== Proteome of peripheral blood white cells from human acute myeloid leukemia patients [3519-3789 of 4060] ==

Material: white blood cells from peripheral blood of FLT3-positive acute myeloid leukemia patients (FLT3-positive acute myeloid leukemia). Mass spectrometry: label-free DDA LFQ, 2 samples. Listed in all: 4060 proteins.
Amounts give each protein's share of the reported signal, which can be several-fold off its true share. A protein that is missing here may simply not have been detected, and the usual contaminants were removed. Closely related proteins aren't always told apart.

gene	accession	name	amount (ppm)	detected in
MRTFB	Q9ULH7	Myocardin-related transcription factor B	4.3	1/2
SERPINB10	P48595	Serpin B10	4.3	1/2
PHRF1	Q9P1Y6	PHD and RING finger domain-containing protein 1	4.3	1/2
PHF10	Q8WUB8	PHD finger protein 10	4.3	1/2
IPO9	Q96P70	Importin-9	4.3	1/2
RABL6	Q3YEC7	Rab-like protein 6	4.3	1/2
CHKB	Q9Y259	Choline/ethanolamine kinase	4.3	1/2
MAX	P61244	Protein max	4.3	1/2
CASP2	P42575	Caspase-2	4.3	1/2
IPO8	O15397	Importin-8	4.3	1/2
AKAP17A	Q02040	A-kinase anchor protein 17A	4.2	1/2
DHX37	Q8IY37	Probable ATP-dependent RNA helicase DHX37	4.2	1/2
CHMP2A	O43633	Charged multivesicular body protein 2a	4.2	1/2
MAN2C1	Q9NTJ4	Alpha-mannosidase 2C1	4.2	1/2
APTX	Q7Z2E3	Aprataxin	4.2	1/2
CTBS	Q01459	Di-N-acetylchitobiase	4.2	1/2
BRD1	O95696	Bromodomain-containing protein 1	4.2	1/2
ERBIN	Q96RT1	Erbin	4.2	1/2
TDP1	Q9NUW8	Tyrosyl-DNA phosphodiesterase 1	4.2	1/2
CA8	P35219	Carbonic anhydrase-related protein	4.2	1/2
XRN1	Q8IZH2	5'-3' exoribonuclease 1	4.2	1/2
ALKBH5	Q6P6C2	RNA demethylase ALKBH5	4.2	1/2
NSUN5/NSUN5P2	Q96P11	28S rRNA (cytosine-C(5))-methyltransferase	4.2	1/2
CCDC124	Q96CT7	Coiled-coil domain-containing protein 124	4.2	1/2
HDAC3	O15379	Histone deacetylase 3	4.2	1/2
CDC42SE2	Q9NRR3	CDC42 small effector protein 2	4.2	1/2
ITPR3	Q14573	Inositol 1,4,5-trisphosphate-gated calcium channel ITPR3	4.2	1/2
RPAP1	Q9BWH6	RNA polymerase II-associated protein 1	4.2	2/2
MTHFS	P49914	5-formyltetrahydrofolate cyclo-ligase	4.2	1/2
NCF4	Q15080	Neutrophil cytosol factor 4	4.2	1/2
SLC25A22	Q9H936	Mitochondrial glutamate carrier 1	4.2	1/2
CHTF8	P0CG13	Chromosome transmission fidelity protein 8 homolog	4.1	2/2
CDK12	Q9NYV4	Cyclin-dependent kinase 12	4.1	1/2
ANKMY2	Q8IV38	Ankyrin repeat and MYND domain-containing protein 2	4.1	1/2
SLC38A10	Q9HBR0	Solute carrier family 38 member 10	4.1	1/2
MTM1	Q13496	Myotubularin	4.1	2/2
NDC1	Q9BTX1	Nucleoporin NDC1	4.1	1/2
DHX30	Q7L2E3	ATP-dependent RNA helicase DHX30	4.1	1/2
MAP4K4	O95819	Mitogen-activated protein kinase kinase kinase kinase 4	4.1	1/2
MYO9B	Q13459	Unconventional myosin-IXb	4.1	1/2
FAHD1	Q6P587	Oxaloacetate tautomerase FAHD1, mitochondrial	4.1	1/2
DUS3L	Q96G46	tRNA-dihydrouridine(47) synthase [NAD(P)(+)]-like	4.1	1/2
VPS51	Q9UID3	Vacuolar protein sorting-associated protein 51 homolog	4.1	1/2
CCDC88A	Q3V6T2	Girdin	4.1	1/2
GNAQ	P50148	Guanine nucleotide-binding protein G(q) subunit alpha	4	1/2
ITSN2/ITSN1	Q9NZM3	Intersectin-2	4	1/2
PLXNC1	O60486	Plexin-C1	4	1/2
HCK	P08631	Tyrosine-protein kinase HCK	4	1/2
GPX7	Q96SL4	Glutathione peroxidase 7	4	1/2
HVCN1	Q96D96	Voltage-gated hydrogen channel 1	4	1/2
DRAP1	Q14919	Dr1-associated corepressor	4	1/2
NCOR2	Q9Y618	Nuclear receptor corepressor 2	4	1/2
TBRG4	Q969Z0	FAST kinase domain-containing protein 4	4	1/2
GSE1	Q14687	Genetic suppressor element 1	4	1/2
IRF5	Q13568	Interferon regulatory factor 5	3.9	1/2
PHF14	O94880	PHD finger protein 14	3.9	1/2
FLAD1	Q8NFF5	FAD synthase	3.9	1/2
HCCS	P53701	Holocytochrome c-type synthase	3.9	1/2
AKAP11	Q9UKA4	A-kinase anchor protein 11	3.9	1/2
ALDH3B1/ALDH3B2	P43353	Aldehyde dehydrogenase family 3 member B1	3.9	1/2
RNGTT	O60942	mRNA-capping enzyme	3.9	1/2
RREB1	Q92766	Ras-responsive element-binding protein 1	3.9	1/2
NLRX1	Q86UT6	NLR family member X1	3.9	1/2
RPAIN	Q86UA6	RPA-interacting protein	3.9	1/2
PIGU	Q9H490	GPI-anchor transamidase component PIGU	3.9	1/2
F8A1	P23610	40-kDa huntingtin-associated protein	3.9	1/2
MED17	Q9NVC6	Mediator of RNA polymerase II transcription subunit 17	3.9	1/2
MRPL47	Q9HD33	Large ribosomal subunit protein uL29m	3.9	1/2
MSRA	Q9UJ68	Mitochondrial peptide methionine sulfoxide reductase	3.9	1/2
HACD4	Q5VWC8	Very-long-chain (3R)-3-hydroxyacyl-CoA dehydratase 4	3.8	1/2
KLC4	Q9NSK0	Kinesin light chain 4	3.8	1/2
SDAD1	Q9NVU7	Protein SDA1 homolog	3.8	1/2
JUP	P14923	Junction plakoglobin	3.8	1/2
PITPNA	Q00169	Phosphatidylinositol transfer protein alpha isoform	3.8	1/2
ZNF330	Q9Y3S2	Zinc finger protein 330	3.8	1/2
RAP1GAP2	Q684P5	Rap1 GTPase-activating protein 2	3.8	1/2
CYTH1/CYTH2/CYTH3/…	Q15438	Cytohesin-1	3.8	1/2
GFPT1	Q06210	Glutamine--fructose-6-phosphate aminotransferase [isomerizing] 1	3.8	1/2
DEPTOR	Q8TB45	DEP domain-containing mTOR-interacting protein	3.8	2/2
PRPSAP1	Q14558	Phosphoribosyl pyrophosphate synthase-associated protein 1	3.8	1/2
DNAJA2	O60884	DnaJ homolog subfamily A member 2	3.8	1/2
RAB34	Q9BZG1	Ras-related protein Rab-34	3.8	1/2
UAP1L1	Q3KQV9	UDP-N-acetylhexosamine pyrophosphorylase-like protein 1	3.8	1/2
ACP2	P11117	Lysosomal acid phosphatase	3.7	1/2
TXNDC9	O14530	Thioredoxin domain-containing protein 9	3.7	1/2
EIF2AK4	Q9P2K8	eIF-2-alpha kinase GCN2	3.7	1/2
PPP2R5E/PPP2R5B	Q16537	Serine/threonine-protein phosphatase 2A 56 kDa regulatory subunit epsilon isoform	3.7	1/2
DAPK1	P53355	Death-associated protein kinase 1	3.7	1/2
TMEM30A	Q9NV96	Cell cycle control protein 50A	3.7	1/2
SCML2	Q9UQR0	Sex comb on midleg-like protein 2	3.7	1/2
RNF214	Q8ND24	RING finger protein 214	3.7	1/2
TIMM29	Q9BSF4	Mitochondrial import inner membrane translocase subunit Tim29	3.7	1/2
PHF23	Q9BUL5	PHD finger protein 23	3.7	1/2
MSL1	Q68DK7	Male-specific lethal 1 homolog	3.7	1/2
MIDEAS	Q6PJG2	Mitotic deacetylase-associated SANT domain protein	3.7	1/2
DERPC	P0CG12	Decreased expression in renal and prostate cancer protein	3.7	1/2
DNMT1	P26358	DNA (cytosine-5)-methyltransferase 1	3.6	1/2
MLH1	P40692	DNA mismatch repair protein Mlh1	3.6	1/2
Q6ZSR9	Q6ZSR9	Uncharacterized protein FLJ45252	3.6	1/2
SENP2	Q9HC62	Sentrin-specific protease 2	3.6	2/2
GPS2	Q13227	G protein pathway suppressor 2	3.6	1/2
SH3GLB2	Q9NR46	Endophilin-B2	3.6	1/2
ELMO2	Q96JJ3	Engulfment and cell motility protein 2	3.6	1/2
ACSM3	Q53FZ2	Acyl-coenzyme A synthetase ACSM3, mitochondrial	3.6	1/2
WDR44	Q5JSH3	WD repeat-containing protein 44	3.6	1/2
CWC27	Q6UX04	Spliceosome-associated protein CWC27 homolog	3.6	1/2
CDK2	G3V5T9	Cyclin-dependent kinase 2	3.6	1/2
RALBP1	Q15311	RalA-binding protein 1	3.5	1/2
EIF4ENIF1	Q9NRA8	Eukaryotic translation initiation factor 4E transporter	3.5	1/2
ZYG11B	Q9C0D3	Protein zyg-11 homolog B	3.5	1/2
TCF3	P15923	Transcription factor E2-alpha	3.5	1/2
SYNRG	Q9UMZ2	Synergin gamma	3.5	1/2
OTUD4	Q01804	OTU domain-containing protein 4	3.5	1/2
NFKBIB	Q15653	NF-kappa-B inhibitor beta	3.5	1/2
TMEM209	Q96SK2	Transmembrane protein 209	3.5	1/2
TBK1	Q9UHD2	Serine/threonine-protein kinase TBK1	3.4	1/2
C17orf75	Q9HAS0	Protein Njmu-R1	3.4	1/2
PFDN5	Q99471	Prefoldin subunit 5	3.4	1/2
ATP2B1/ATP2B3	P20020	Plasma membrane calcium-transporting ATPase 1	3.4	1/2
PURB	Q96QR8	Transcriptional regulator protein Pur-beta	3.4	1/2
ACSL5	Q9ULC5	Long-chain-fatty-acid--CoA ligase 5	3.4	1/2
BCL7A	Q4VC05	B-cell CLL/lymphoma 7 protein family member A	3.4	1/2
FOXK1	P85037	Forkhead box protein K1	3.4	1/2
PAAF1	Q9BRP4	Proteasomal ATPase-associated factor 1	3.4	1/2
HOMER3	Q9NSC5	Homer protein homolog 3	3.4	1/2
STAG1	Q8WVM7	Cohesin subunit SA-1	3.4	1/2
GSTZ1	O43708	Maleylacetoacetate isomerase	3.4	1/2
ELOA	Q14241	Elongin-A	3.4	1/2
UBXN6	Q9BZV1	UBX domain-containing protein 6	3.4	1/2
GNA15	P30679	Guanine nucleotide-binding protein subunit alpha-15	3.4	1/2
FBXL18	Q96ME1	F-box/LRR-repeat protein 18	3.4	1/2
SLC12A4/SLC12A6	Q9UP95	Solute carrier family 12 member 4	3.4	1/2
CYP2S1	Q96SQ9	Cytochrome P450 2S1	3.4	1/2
FAM118B	Q9BPY3	Protein FAM118B	3.4	1/2
TNFAIP8	O95379	Tumor necrosis factor alpha-induced protein 8	3.4	1/2
CNOT10	Q9H9A5	CCR4-NOT transcription complex subunit 10	3.3	2/2
MRPS2	Q9Y399	Small ribosomal subunit protein uS2m	3.3	1/2
USP19	O94966	Ubiquitin carboxyl-terminal hydrolase 19	3.3	1/2
SLC25A40	Q8TBP6	Mitochondrial glutathione transporter SLC25A40	3.3	1/2
PIK3C2B	O00750	Phosphatidylinositol 4-phosphate 3-kinase C2 domain-containing subunit beta	3.3	1/2
KIF13B	Q9NQT8	Kinesin-like protein KIF13B	3.3	1/2
VWA3B	Q502W6	von Willebrand factor A domain-containing protein 3B	3.3	1/2
CLP1	Q92989	Polyribonucleotide 5'-hydroxyl-kinase Clp1	3.3	1/2
BPGM	P07738	Bisphosphoglycerate mutase	3.3	1/2
SHPK	Q9UHJ6	Sedoheptulokinase	3.3	1/2
MBTD1/L3MBTL2	Q05BQ5	MBT domain-containing protein 1	3.3	1/2
SRA1	Q9HD15	Steroid receptor RNA activator 1	3.3	1/2
DHRS7B	Q6IAN0	Dehydrogenase/reductase SDR family member 7B	3.3	1/2
ZC3H7B	Q9UGR2	Zinc finger CCCH domain-containing protein 7B	3.2	1/2
CHMP5	Q9NZZ3	Charged multivesicular body protein 5	3.2	1/2
MOCS3	O95396	Adenylyltransferase and sulfurtransferase MOCS3	3.2	1/2
CYLD	Q9NQC7	Ubiquitin carboxyl-terminal hydrolase CYLD	3.2	1/2
MYO5A	Q9Y4I1	Unconventional myosin-Va	3.2	1/2
CHCHD6	Q9BRQ6	MICOS complex subunit MIC25	3.2	1/2
XRCC4	Q13426	DNA repair protein XRCC4	3.2	1/2
PPIL2	Q13356	RING-type E3 ubiquitin-protein ligase PPIL2	3.2	1/2
PRRC2A	P48634	Protein PRRC2A	3.2	1/2
CIAO2A	Q9H5X1	Cytosolic iron-sulfur assembly component 2A	3.2	1/2
MAEA	Q7L5Y9	E3 ubiquitin-protein transferase MAEA	3.2	1/2
SRFBP1	Q8NEF9	Serum response factor-binding protein 1	3.2	1/2
BAZ2A	Q9UIF9	Bromodomain adjacent to zinc finger domain protein 2A	3.2	1/2
PGM2L1	Q6PCE3	Glucose 1,6-bisphosphate synthase	3.2	1/2
PPP2R1B	P30154	Serine/threonine-protein phosphatase 2A 65 kDa regulatory subunit A beta isoform	3.2	1/2
NTHL1	P78549	Endonuclease III-like protein 1	3.2	1/2
ARAF	P10398	Serine/threonine-protein kinase A-Raf	3.2	1/2
NDEL1/NDE1	Q9GZM8	Nuclear distribution protein nudE-like 1	3.1	1/2
ZNF592	Q92610	Zinc finger protein 592	3.1	1/2
LENG8	Q96PV6	Leukocyte receptor cluster member 8	3.1	1/2
NFKBIE	O00221	NF-kappa-B inhibitor epsilon	3.1	1/2
MEIS1	O00470	Homeobox protein Meis1	3.1	1/2
TBC1D2B	Q9UPU7	TBC1 domain family member 2B	3.1	1/2
MRPL32	Q9BYC8	Large ribosomal subunit protein bL32m	3.1	1/2
PTPN2	P17706	Tyrosine-protein phosphatase non-receptor type 2	3.1	1/2
EIF4E3	Q8N5X7	Eukaryotic translation initiation factor 4E type 3	3.1	1/2
ZNF521/ZNF423	Q96K83	Zinc finger protein 521	3.1	1/2
GRK6	P43250	G protein-coupled receptor kinase 6	3.1	1/2
FLT3	P36888	Receptor-type tyrosine-protein kinase FLT3	3.1	1/2
LSG1	Q9H089	Large subunit GTPase 1 homolog	3.1	1/2
IPO13	O94829	Importin-13	3.1	1/2
TAX1BP3	O14907	Tax1-binding protein 3	3.1	1/2
ARMC8	Q8IUR7	Armadillo repeat-containing protein 8	3.1	1/2
NCDN	Q9UBB6	Neurochondrin	3.1	1/2
MRPS35	P82673	Small ribosomal subunit protein mS35	3.1	1/2
POGLUT3	Q7Z4H8	Protein O-glucosyltransferase 3	3.1	1/2
SLC2A1	P11166	Solute carrier family 2, facilitated glucose transporter member 1	3.1	1/2
LENG1	Q96BZ8	Leukocyte receptor cluster member 1	3.1	1/2
PHC1	P78364	Polyhomeotic-like protein 1	3	1/2
TMEM50A	O95807	Transmembrane protein 50A	3	1/2
NIBAN2	Q96TA1	Protein Niban 2	3	1/2
YTHDF1	Q9BYJ9	YTH domain-containing family protein 1	3	1/2
COX15	Q7KZN9	Heme A synthase COX15	3	1/2
LSS	P48449	Lanosterol synthase	3	1/2
RAB13	P51153	Ras-related protein Rab-13	3	2/2
KDM5A	P29375	Lysine-specific demethylase 5A	3	1/2
SKI	P12755	Ski oncogene	3	1/2
AUH	Q13825	Methylglutaconyl-CoA hydratase, mitochondrial	3	1/2
MYEF2	Q9P2K5	Myelin expression factor 2	3	1/2
SP4	Q02446	Transcription factor Sp4	3	1/2
ISG15	P05161	Ubiquitin-like protein ISG15	3	1/2
ERCC1	P07992	DNA excision repair protein ERCC-1	3	1/2
RBCK1	Q9BYM8	RanBP-type and C3HC4-type zinc finger-containing protein 1	3	1/2
POLA2	Q14181	DNA polymerase alpha subunit B	3	1/2
LRRC20	Q8TCA0	Leucine-rich repeat-containing protein 20	3	1/2
USP3	Q9Y6I4	Ubiquitin carboxyl-terminal hydrolase 3	3	1/2
SPECC1	Q5M775	Cytospin-B	3	1/2
TIMM21	Q9BVV7	Mitochondrial import inner membrane translocase subunit Tim21	3	1/2
PTPRA	P18433	Receptor-type tyrosine-protein phosphatase alpha	2.9	1/2
DDX31	Q9H8H2	ATP-dependent DNA helicase DDX31	2.9	1/2
CBX4	O00257	E3 SUMO-protein ligase CBX4	2.9	1/2
DERL2	Q9GZP9	Derlin-2	2.9	1/2
AGO2	Q9UKV8	Protein argonaute-2	2.9	2/2
ARHGEF18	Q6ZSZ5	Rho guanine nucleotide exchange factor 18	2.9	1/2
GTF2H1	P32780	General transcription factor IIH subunit 1	2.9	1/2
DHX8	Q14562	ATP-dependent RNA helicase DHX8	2.9	1/2
TBC1D17	Q9HA65	TBC1 domain family member 17	2.9	1/2
EMC4	Q5J8M3	ER membrane protein complex subunit 4	2.9	1/2
IFT80/TRIM59	Q9P2H3	Intraflagellar transport protein 80 homolog	2.8	1/2
TRMT5	Q32P41	tRNA (guanine(37)-N(1))-methyltransferase	2.8	1/2
RABGAP1L	Q5R372	Rab GTPase-activating protein 1-like	2.8	1/2
MEF2D/MEF2A	Q14814	Myocyte-specific enhancer factor 2D	2.8	1/2
RAB2B	Q8WUD1	Ras-related protein Rab-2B	2.8	1/2
PIK3R4	Q99570	Phosphoinositide 3-kinase regulatory subunit 4	2.8	1/2
WDR6	Q9NNW5	tRNA (34-2'-O)-methyltransferase regulator WDR6	2.8	1/2
HMGN5	P82970	High mobility group nucleosome-binding domain-containing protein 5	2.8	1/2
SHMT1	P34896	Serine hydroxymethyltransferase, cytosolic	2.8	1/2
IRAK3	Q9Y616	Interleukin-1 receptor-associated kinase 3	2.7	1/2
MBLAC2	Q68D91	Acyl-coenzyme A thioesterase MBLAC2	2.7	1/2
DOCK1	Q14185	Dedicator of cytokinesis protein 1	2.7	1/2
LYL1	P12980	Protein lyl-1	2.7	1/2
METTL15	A6NJ78	12S rRNA N(4)-cytidine methyltransferase METTL15	2.7	1/2
RAF1/BRAF	P04049	RAF proto-oncogene serine/threonine-protein kinase	2.7	1/2
SLFN11	Q7Z7L1	Schlafen family member 11	2.7	1/2
CHD8	Q9HCK8	Chromodomain-helicase-DNA-binding protein 8	2.7	1/2
TRAFD1	O14545	TRAF-type zinc finger domain-containing protein 1	2.7	1/2
SPG7	Q9UQ90	Mitochondrial inner membrane m-AAA protease component paraplegin	2.7	1/2
MED20	Q9H944	Mediator of RNA polymerase II transcription subunit 20	2.7	1/2
TMUB1	Q9BVT8	Transmembrane and ubiquitin-like domain-containing protein 1	2.7	1/2
MTIF3	Q9H2K0	Translation initiation factor IF-3, mitochondrial	2.7	1/2
MPRIP	Q6WCQ1	Myosin phosphatase Rho-interacting protein	2.7	1/2
ZNF687	Q8N1G0	Zinc finger protein 687	2.7	1/2
PIK3C3	Q8NEB9	Phosphatidylinositol 3-kinase catalytic subunit type 3	2.7	1/2
ZFC3H1	O60293	Zinc finger C3H1 domain-containing protein	2.7	1/2
SAMD1	Q6SPF0	Sterile alpha motif domain-containing protein 1	2.6	1/2
SLC35B2	Q8TB61	Adenosine 3'-phospho 5'-phosphosulfate transporter 1	2.6	1/2
RNF167	Q9H6Y7	E3 ubiquitin-protein ligase RNF167	2.6	1/2
KMT2D	O14686	Histone-lysine N-methyltransferase 2D	2.6	1/2
THTPA	Q9BU02	Thiamine-triphosphatase	2.6	1/2
COQ3	Q9NZJ6	Ubiquinone biosynthesis O-methyltransferase, mitochondrial	2.6	1/2
ACACA	Q13085	Acetyl-CoA carboxylase 1	2.6	1/2
NVL	O15381	Nuclear valosin-containing protein-like	2.6	1/2
LYRM7	Q5U5X0	Complex III assembly factor LYRM7	2.6	1/2
MTMR12	Q9C0I1	Myotubularin-related protein 12	2.6	1/2
GPC4	O75487	Glypican-4	2.6	1/2
NUDT19	A8MXV4	Acyl-coenzyme A diphosphatase NUDT19	2.6	1/2
BCKDK	O14874	Branched-chain alpha-ketoacid dehydrogenase kinase	2.5	1/2
NUDCD2	Q8WVJ2	NudC domain-containing protein 2	2.5	1/2
NISCH	Q9Y2I1	Nischarin	2.5	1/2
MIA3	Q5JRA6	Transport and Golgi organization protein 1 homolog	2.5	1/2
EXD2	Q9NVH0	Exonuclease 3'-5' domain-containing protein 2	2.5	1/2
EIF2B4	Q9UI10	Translation initiation factor eIF2B subunit delta	2.5	1/2
ACY3	Q96HD9	N-acyl-aromatic-L-amino acid amidohydrolase (carboxylate-forming)	2.5	1/2
TTC5	Q8N0Z6	Tetratricopeptide repeat protein 5	2.5	1/2
PHKG2	P15735	Phosphorylase b kinase gamma catalytic chain, liver/testis isoform	2.5	1/2
SUN1	O94901	SUN domain-containing protein 1	2.5	1/2
GLA	P06280	Alpha-galactosidase A	2.4	1/2
RABGGTA	Q92696	Geranylgeranyl transferase type-2 subunit alpha	2.4	1/2
C5orf24	Q7Z6I8	UPF0461 protein C5orf24	2.4	1/2
CERS6	Q6ZMG9	Ceramide synthase 6	2.4	1/2
OS9	Q13438	Protein OS-9	2.4	1/2
EIF2D	P41214	Eukaryotic translation initiation factor 2D	2.4	1/2
RANBP9	Q96S59	Ran-binding protein 9	2.4	1/2